== LPA 22:6 ==

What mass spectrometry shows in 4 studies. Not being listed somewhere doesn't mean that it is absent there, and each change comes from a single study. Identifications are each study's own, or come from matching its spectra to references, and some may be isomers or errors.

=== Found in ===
• hippocampus (Homo sapiens)  1 study
• Neuro2A cells (Mus musculus)  1 study
• blood plasma (Mus musculus)  1 study
• optic tectum (Xenopus laevis)  1 study